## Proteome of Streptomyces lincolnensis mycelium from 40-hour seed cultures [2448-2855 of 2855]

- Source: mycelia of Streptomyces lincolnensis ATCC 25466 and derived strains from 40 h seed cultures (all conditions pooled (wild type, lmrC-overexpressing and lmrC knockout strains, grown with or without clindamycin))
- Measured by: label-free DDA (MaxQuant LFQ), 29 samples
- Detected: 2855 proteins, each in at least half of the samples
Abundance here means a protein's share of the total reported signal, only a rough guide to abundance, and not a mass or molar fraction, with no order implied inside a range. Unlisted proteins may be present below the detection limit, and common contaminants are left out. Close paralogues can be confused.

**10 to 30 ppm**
Gene,Name
A0A1B1M4P9,Pyrrolo-quinoline quinone repeat domain-containing protein
A0A1B1MEP3,Oxidoreductase OS
bioA,Adenosylmethionine-8-amino-7-oxononanoate aminotransferase OS
kynU,Kynureninase OS
lmbIH,LmbIH
mltG,Endolytic murein transglycosylase OS
mnmA,tRNA-specific 2-thiouridylase MnmA OS
mqnB,Futalosine hydrolase OS
mtnC,Enolase-phosphatase E1 OS
nfo,Probable endonuclease 4 OS
nrdR,Transcriptional repressor NrdR OS
pfp,Pyrophosphate--fructose 6-phosphate 1-phosphotransferase OS
purN,Phosphoribosylglycinamide formyltransferase OS
radA,DNA repair protein RadA OS
rnz,Ribonuclease Z OS
rsgA,Small ribosomal subunit biogenesis GTPase RsgA OS
SLINC_0012,HTH tetR-type domain-containing protein
SLINC_0025,Zinc-binding oxidoreductase OS
SLINC_0053,DeoR family transcriptional regulator OS
SLINC_0237,LmbD
SLINC_0266,PadR family transcriptional regulator OS
SLINC_0287,Putative transcriptional regulator OS
SLINC_0295,IclR family transcriptional regulator OS
SLINC_0315,Uncharacterized protein
SLINC_0361,Uncharacterized protein
SLINC_0380,Putative para-aminobenzoic acid synthase OS
SLINC_0389,Aldehyde dehydrogenase domain-containing protein
SLINC_0409,Uncharacterized protein
SLINC_0491,Hydroxylase OS
SLINC_0563,Uncharacterized protein
SLINC_0567,Aminoglycoside phosphotransferase domain-containing protein
SLINC_0580,Hydrolase OS
SLINC_0635,Uncharacterized protein
SLINC_0688,Acyl-CoA synthetase/AMP-acid ligase OS
SLINC_0708,LacI family transcriptional regulator OS
SLINC_0720,TetR family transcriptional regulator OS
SLINC_0724,Alcohol dehydrogenase zinc-binding domain protein OS
SLINC_0777,Putative magnesium or manganese-dependent protein phosphatase OS
SLINC_0787,Oxidoreductase OS
SLINC_0841,PfkB domain protein OS
SLINC_0861,Uncharacterized protein
SLINC_0862,Uncharacterized protein
SLINC_0892,(S)-3-amino-2-methylpropionate transaminase
SLINC_0918,"Transcriptional regulator, tetR family OS"
SLINC_0970,Transcriptional regulator OS
SLINC_1075,Putative hydrolase or acyltransferase of alpha/beta superfamily OS
SLINC_1080,"Regulatory protein, TetR OS"
SLINC_1149,NAD-dependent epimerase/dehydratase OS
SLINC_1185,Oxidoreductase OS
SLINC_1190,HEAT repeat domain-containing protein
SLINC_1216,Probable 5-dehydro-4-deoxyglucarate dehydratase OS
SLINC_1279,Uncharacterized protein
SLINC_1286,Methyltransferase OS
SLINC_1288,Integral membrane protein OS
SLINC_1290,Putative helicase OS
SLINC_1431,8-amino-7-oxononanoate synthase OS
SLINC_1438,Uncharacterized protein
SLINC_1511,3-ketoacyl-CoA thiolase/acetyl-CoA acetyltransferase OS
SLINC_1564,Uncharacterized protein
SLINC_1566,Uncharacterized protein
SLINC_1577,Glycosyl hydrolase OS
SLINC_1587,Uncharacterized protein
SLINC_1593,Uncharacterized protein
SLINC_1608,GntR family regulatory protein OS
SLINC_1675,Secreted protein OS
SLINC_1729,Uncharacterized protein
SLINC_1735,Anthranilate synthase OS
SLINC_1739,Uncharacterized protein
SLINC_1747,ABC transporter permease protein OS
SLINC_1753,Glycerophosphoryl diester phosphodiesterase OS
SLINC_1754,1-acylglycerol-3-phosphate O-acyltransferase OS
SLINC_1813,GntR family transcriptional regulator OS
SLINC_1857,Transmembrane transport protein OS
SLINC_1892,Phosphatidylinositol 3-and 4-kinase OS
SLINC_1923,Phosphotransferase OS
SLINC_1931,Uncharacterized protein
SLINC_1965,Serine/threonine protein kinase OS
SLINC_2052,Uncharacterized protein
SLINC_2060,NfeD-like C-terminal domain-containing protein
SLINC_2133,Diaminobutyrate-2-oxoglutarate transaminase OS
SLINC_2174,Beta-lactamase domain-containing protein OS
SLINC_2277,Uncharacterized protein
SLINC_2299,Polymerase nucleotidyl transferase domain-containing protein
SLINC_2331,DUF541 domain-containing protein
SLINC_2348,TetR-family transcriptional regulator OS
SLINC_2432,Transcriptional regulator OS
SLINC_2461,Uncharacterized protein
SLINC_2488,Aminotransferase OS
SLINC_2491,Uncharacterized protein
SLINC_2559,Maltose permease OS
SLINC_2592,Uncharacterized protein
SLINC_2619,Uncharacterized protein
SLINC_2646,Uncharacterized protein
SLINC_2655,Glycosyl transferase OS
SLINC_2656,TetR family transcriptional regulator OS
SLINC_2664,ABC transporter ATP-binding subunit OS
SLINC_2724,Uncharacterized protein
SLINC_2727,Acetyltransferase OS
SLINC_2761,Uncharacterized protein
SLINC_2795,GntR family transcriptional regulator OS
SLINC_2809,ATP/GTP-binding protein OS
SLINC_2823,GCN5-related N-acetyltransferase OS
SLINC_2896,ABC-transporter metal-binding lipoprotein OS
SLINC_2931,Uncharacterized protein
SLINC_2938,IclR-family transcriptional regulator OS
SLINC_2950,DUF3097 family protein
SLINC_2953,Histidine kinase OS
SLINC_2959,DNA-binding protein OS
SLINC_2969,Oxidoreductase OS
SLINC_2976,Membrane protein OS
SLINC_2987,Putative glycosyl transferase OS
SLINC_3007,Peptidase M20 OS
SLINC_3013,Cell cycle protein OS
SLINC_3046,Uncharacterized protein
SLINC_3051,Uncharacterized protein
SLINC_3071,TetR-family protein transcriptional regulator OS
SLINC_3073,4-alpha-glucanotransferase OS
SLINC_3207,Succinyl-CoA transferase OS
SLINC_3246,Amino acid ABC transporter solute-binding protein OS
SLINC_3256,GntR family transcriptional regulator OS
SLINC_3258,Secreted protein OS
SLINC_3338,Secreted protein OS
SLINC_3340,Uncharacterized protein
SLINC_3342,Uncharacterized protein
SLINC_3384,Serine/threonine protein kinase OS
SLINC_3400,TetR-family transcriptional regulator OS
SLINC_3415,Two-component system histidine kinase OS
SLINC_3420,Uncharacterized protein
SLINC_3428,Putative PTS mannose-specific enzyme IIBCA component OS
SLINC_3437,Uncharacterized protein
SLINC_3519,Secreted protein OS
SLINC_3523,Serine/threonine protein kinase OS
SLINC_3568,Two-component system response regulator OS
SLINC_3578,Integral membrane protein OS
SLINC_3586,Esterase OS
SLINC_3594,MarR family regulatory protein OS
SLINC_3648,Hydroxylase OS
SLINC_3671,Periplasmic binding protein/LacI transcriptional regulator OS
SLINC_3694,ADP-ribosylglycohydrolase OS
SLINC_3695,Uncharacterized protein
SLINC_3704,DNA-binding protein OS
SLINC_3779,4-coumarate:CoA ligase OS
SLINC_3786,Uncharacterized protein
SLINC_3791,Peptidase S1 and S6 OS
SLINC_3855,Uncharacterized protein
SLINC_3866,Solute-binding protein (Secreted protein) OS
SLINC_3872,Reductase OS
SLINC_3929,TetR family transcriptional regulator OS
SLINC_3942,Hydrolase OS
SLINC_3949,Iron uptake regulatory protein OS
SLINC_3981,ABC transporter ATP-binding protein OS
SLINC_4001,Uncharacterized protein
SLINC_4034,"Two component transcriptional regulator, LuxR family OS"
SLINC_4042,Uncharacterized protein
SLINC_4070,Uncharacterized protein
SLINC_4096,GntR family transcriptional regulator OS
SLINC_4101,Uncharacterized protein
SLINC_4166,TetR family regulatory protein OS
SLINC_4220,Transmembrane protein OS
SLINC_4265,Uncharacterized protein
SLINC_4295,Integral membrane protein OS
SLINC_4303,Transcriptional regulator OS
SLINC_4341,Uncharacterized protein
SLINC_4349,TetR-family transcriptional regulator OS
SLINC_4352,DNA-binding protein OS
SLINC_4365,ATPase
SLINC_4402,Uncharacterized protein
SLINC_4453,Regulatory protein KorSA OS
SLINC_4456,Uncharacterized protein
SLINC_4457,Uncharacterized protein
SLINC_4468,DNA-binding protein OS
SLINC_4476,Putative regulatory protein OS
SLINC_4494,Uncharacterized protein
SLINC_4548,Flavoprotein domain-containing protein
SLINC_4571,HspR protein OS
SLINC_4673,Uncharacterized protein
SLINC_4687,Inhibition of morphological differentiation protein OS
SLINC_4727,Glycosyltransferase OS
SLINC_4772,Two-component system sensor kinase OS
SLINC_4792,Large ATP-binding protein OS
SLINC_4795,Transmembrane efflux protein OS
SLINC_4817,Uncharacterized protein
SLINC_4874,Uncharacterized protein
SLINC_4916,"Acyl-CoA synthetase, long-chain fatty acid:CoA ligase OS"
SLINC_4952,NADH-quinone oxidoreductase subunit L OS
SLINC_4959,Solute-binding lipoprotein OS
SLINC_4970,ABC transporter ATP-binding protein OS
SLINC_5032,Uncharacterized protein
SLINC_5095,Transcriptional regulator OS
SLINC_5113,Ribosomal-protein-alanine N-acetyltransferase OS
SLINC_5117,Transcriptional regulator OS
SLINC_5121,Uncharacterized protein
SLINC_5141,Serine/threonine protein kinase OS
SLINC_5171,MoxR-like ATPase OS
SLINC_5183,Serine/threonine protein kinase OS
SLINC_5187,Uncharacterized protein
SLINC_5198,Uncharacterized protein
SLINC_5225,Uncharacterized protein
SLINC_5231,TetR family transcriptional regulator OS
SLINC_5234,Uncharacterized protein
SLINC_5271,Methyltransferase OS
SLINC_5290,Sensor kinase protein OS
SLINC_5344,ABC transporter ATP-binding protein OS
SLINC_5349,Uncharacterized protein
SLINC_5395,Uncharacterized protein
SLINC_5416,Integral membrane protein OS
SLINC_5420,PadR-family transcriptional regulator OS
SLINC_5429,DUF402 domain-containing protein
SLINC_5503,Extracellular solute-binding protein OS
SLINC_5525,DNA-3-methyladenine glycosylase I OS
SLINC_5531,Protease OS
SLINC_5538,Uncharacterized protein
SLINC_5639,Uncharacterized protein
SLINC_5644,Polyprenyl synthetase OS
SLINC_5678,ATP/GTP binding protein OS
SLINC_5685,Two-component system sensor kinase OS
SLINC_5690,MarR family transcriptional regulator OS
SLINC_5712,NERD domain-containing protein
SLINC_5727,Uncharacterized protein
SLINC_5802,Putative gluconolactonase OS
SLINC_5866,Uncharacterized protein
SLINC_5869,ABC transporter OS
SLINC_5879,Lipoprotein OS
SLINC_5931,SAM-dependent methyltransferase OS
SLINC_5934,Acetyltransferase OS
SLINC_6005,Putative phosphomethylpyrimidine kinase OS
SLINC_6010,ATP-dependent DNA helicase RecG OS
SLINC_6018,Transcriptional regulator OS
SLINC_6051,Transcriptional regulator OS
SLINC_6068,Maleylpyruvate isomerase family mycothiol-dependent enzyme
SLINC_6083,Glycerophosphoryl diester phosphodiesterase OS
SLINC_6089,ABC transporter polyamine-binding lipoprotein OS
SLINC_6101,Lipoprotein OS
SLINC_6110,LacI-family transcriptional regulator OS
SLINC_6162,DNA translocase ftsK OS
SLINC_6199,Uncharacterized protein
SLINC_6204,PpGpp synthetase/hydrolase OS
SLINC_6224,Uncharacterized protein
SLINC_6278,Two-component system response regulator for high-affinity potassium transport system OS
SLINC_6293,N-6 DNA methylase OS
SLINC_6400,PLL-like beta propeller domain-containing protein
SLINC_6435,Arabinose efflux permease family protein OS
SLINC_6436,"Transcriptional regulator, tetR family OS"
SLINC_6462,ATP/GTP-binding protein OS
SLINC_6463,Bifunctional deaminase-reductase OS
SLINC_6499,Two-component system response regulator OS
SLINC_6513,Histidine kinase OS
SLINC_6559,Alpha-amylase OS
SLINC_6560,Glycogen debranching enzyme OS
SLINC_6561,Uncharacterized protein
SLINC_6563,Uncharacterized protein
SLINC_6619,Uncharacterized protein
SLINC_6625,LacI family transcription regulator OS
SLINC_6678,Uncharacterized protein
SLINC_6704,Uncharacterized protein
SLINC_6790,Two-component system response regulator OS
SLINC_6875,Uncharacterized protein
SLINC_6948,ATP/GTP binding protein OS
SLINC_6955,DNA-binding protein OS
SLINC_6968,Uncharacterized protein
SLINC_7039,Dehydrogenase OS
SLINC_7051,Pyridoxamine 5'-phosphate oxidase N-terminal domain-containing protein
SLINC_7055,Putative TetR family transcriptional regulator OS
SLINC_7102,Uncharacterized protein
SLINC_7133,"Protocatechuate 3,4-dioxygenase beta subunit OS"
SLINC_7134,Beta-ketoadipyl-CoA thiolase OS
SLINC_7135,Succinyl CoA:3-oxoadipate CoA transferase beta subunit OS
SLINC_7155,Oxidoreductase OS
SLINC_7170,Metallopeptidase OS
SLINC_7173,BCCT family transporter OS
SLINC_7174,D-amino acid oxidase OS
SLINC_7196,Squalene/phytoene synthase OS
SLINC_7259,Precorrin 6A synthase OS
SLINC_7271,IolC protein OS
SLINC_7275,Scyllo-inosose dehydratase OS
SLINC_7288,Putative GntR-family transcriptional regulator OS
SLINC_7293,Transcriptional regulator OS
SLINC_7352,Amidase OS
SLINC_7362,Mandelate racemase OS
SLINC_7395,Excinuclease ABC subunit A OS
SLINC_7403,Polynucleotide kinase PNKP phosphatase domain-containing protein
SLINC_7442,Transcriptional regulator OS
SLINC_7457,NAD dependent epimerase/dehydratase family protein OS
SLINC_7478,Glutaryl-CoA dehydrogenase OS
SLINC_7518,Transcriptional regulator OS
SLINC_7554,Beta-galactosidase OS
SLINC_7567,Putative binding-protein-dependent transport protein OS
SLINC_7579,Uncharacterized protein
SLINC_7591,Glycoside hydrolase clan GH-D OS
SLINC_7615,Phenylacetic acid degradation protein PaaD OS
SLINC_7633,Uncharacterized protein
SLINC_7638,Short chain dehydrogenase OS
SLINC_7660,Uncharacterized protein
SLINC_7705,Cytochrome P450 hydroxylase OS
SLINC_7789,ABC transporter OS
SLINC_7816,Transcriptional regulator OS
SLINC_7852,Uncharacterized protein
SLINC_7855,Uncharacterized protein
SLINC_7868,Uncharacterized protein
SLINC_8057,Extracellular solute-binding protein OS
SLINC_8068,Oxidoreductase alpha (Molybdopterin) subunit OS
SLINC_8070,OsmC family peroxiredoxin
SLINC_8088,Arginine/ornithine transport system ATPase OS
SLINC_8111,Rieske domain-containing protein
SLINC_8121,"Transcriptional regulator, LacI family OS"
trmB,tRNA (guanine-N(7)-)-methyltransferase OS

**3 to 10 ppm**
Gene name,Name
bioD,ATP-dependent dethiobiotin synthetase BioD OS
lmrA,Lincomycin resistance protein
murQ,N-acetylmuramic acid 6-phosphate etherase OS
SLINC_0080,Putative DEAD/DEAH box helicase OS
SLINC_0142,Beta-lactamase OS
SLINC_0182,"RNA polymerase, sigma subunit, ECF family OS"
SLINC_0228,PlaR2
SLINC_0332,Uncharacterized protein
SLINC_0448,Regulatory protein OS
SLINC_0538,Deoxyribodipyrimidine photolyase OS
SLINC_0566,Regulatory protein OS
SLINC_0644,Putative transcriptional regulator OS
SLINC_0771,"Putative 2,4-dienoyl-CoA reductase (NADPH) OS"
SLINC_0942,Glutamate racemase OS
SLINC_0966,Ribose-5-phosphate isomerase OS
SLINC_1054,Activator of Hsp90 ATPase homologue 1/2-like C-terminal domain-containing protein
SLINC_1073,ECF subfamily RNA polymerase sigma factor OS
SLINC_1201,Transcription regulator AsnC OS
SLINC_1275,Integral membrane protein OS
SLINC_1300,ATPase
SLINC_1365,Putative aldehyde dehydrogenase OS
SLINC_1798,Two-component sensor OS
SLINC_1898,Oxidoreductase OS
SLINC_2029,Segregation and condensation protein B OS
SLINC_2041,Glycosyl transferase OS
SLINC_2253,LacI family transcription regulator OS
SLINC_2276,Sugar kinase OS
SLINC_2289,DNA-binding protein OS
SLINC_2494,Serine/threonine protein kinase OS
SLINC_2503,Adenosylcobinamide kinase OS
SLINC_2545,Reductase OS
SLINC_2585,Multidomain-containing protein family OS
SLINC_2605,Uncharacterized protein
SLINC_2726,MerR family transcriptional regulator OS
SLINC_2769,Beta-galactosidase OS
SLINC_2920,Metalloprotease OS
SLINC_3006,Transcription regulator AsnC OS
SLINC_3060,NUDIX hydrolase OS
SLINC_3166,Oxidoreductase OS
SLINC_3173,MarR-family transcriptional regulator OS
SLINC_3205,Pyridoxal-dependent decarboxylase OS
SLINC_3322,Secreted protease OS
SLINC_3507,Uncharacterized protein
SLINC_3566,Sodium:solute symporter OS
SLINC_3601,MerR-family transcriptional regulator OS
SLINC_3615,5-formyltetrahydrofolate cyclo-ligase OS
SLINC_3637,TetR family transcriptional regulator OS
SLINC_3801,TetR family transcriptional regulatory protein OS
SLINC_3808,"RNA 2,3-cyclic phosphodiesterase OS"
SLINC_3871,Diguanylate cyclase/phosphodiesterase OS
SLINC_3924,Putative aminoglycoside phosphotransferase OS
SLINC_3966,Two-component system sensor kinase OS
SLINC_4082,Phosphoribosylamine-glycine ligase OS
SLINC_4142,Transmembrane efflux protein OS
SLINC_4243,Replicative DNA helicase OS
SLINC_4470,Large secreted protein OS
SLINC_4540,Beta-lactamase class C OS
SLINC_4921,DNA-binding protein OS
SLINC_5324,DNA-binding protein OS
SLINC_5368,D-aminoacylase OS
SLINC_5380,Metal ion transport protein OS
SLINC_5427,Uncharacterized protein
SLINC_5435,Secreted protein OS
SLINC_5528,O-methyltransferase OS
SLINC_5539,Metal-transport protein OS
SLINC_5588,Endopeptidase La OS
SLINC_5694,PPM-type phosphatase domain-containing protein
SLINC_5705,DUF3291 domain-containing protein
SLINC_5742,Arginyl tRNA synthetase OS
SLINC_5806,Regulator protein OS
SLINC_5905,Uncharacterized protein
SLINC_5991,Hydrolase OS
SLINC_6027,Regulatory protein OS
SLINC_6081,Secreted peptidase OS
SLINC_6182,Monooxygenase OS
SLINC_6285,Helicase
SLINC_6417,Response regulator containing a CheY-like receiver domain and an HTH DNA-binding domain OS
SLINC_6421,Adenosylmethionine-8-amino-7-oxononanoate aminotransferase OS
SLINC_6509,ABC transporter permease OS
SLINC_6523,ATP/GTP-binding protein OS
SLINC_6634,"Transcriptional regulator, LacI family OS"
SLINC_6647,Hydrolase OS
SLINC_6681,Oxidoreductase OS
SLINC_6847,ABC transporter permease protein OS
SLINC_6949,Uncharacterized protein
SLINC_7035,Transport system permease protein OS
SLINC_7106,Reductase-subunit oxygenase OS
SLINC_7281,Uncharacterized protein
SLINC_7390,Succinate dehydrogenase flavoprotein subunit OS
SLINC_7404,Uncharacterized protein
SLINC_7443,NADH:flavin oxidoreductase/nadh oxidase OS
SLINC_7510,TetR-family transcriptional regulator OS
SLINC_7609,Transport permease protein OS
SLINC_7744,Membrane translocator OS
SLINC_7797,Oxidoreductase OS
SLINC_7900,Probable phosphoketolase OS
SLINC_8115,Sugar ABC transporter permease protein OS
trpF,N-(5-phosphoribosyl)anthranilate isomerase OS
whiB,Transcriptional regulator WhiB OS

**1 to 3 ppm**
Gene name,Description
SLINC_3225,Two-component system response regulator OS
SLINC_6098,Regulatory protein OS

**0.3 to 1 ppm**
Gene name,Protein name
SLINC_7580,Pirin-like protein OS